**karyopherin alpha 4 (importin alpha 3) (KPNA4), Equus caballus [ENSECAP00000021165]**

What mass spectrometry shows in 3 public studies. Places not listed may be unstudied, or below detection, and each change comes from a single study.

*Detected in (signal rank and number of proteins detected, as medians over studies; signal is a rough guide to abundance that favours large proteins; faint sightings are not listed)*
- right ventricle | rank 1100 of 4600 (1 study)
- left ventricle | rank 1100 of 4500 (1 study)
- left atrium | rank 1400 of 3800 (2 studies, 1100 to 1700)
- right atrium | rank 1600 of 3900 (2 studies, 1200 to 2000)
- myofibroblasts | rank 1700 of 3200 (1 study)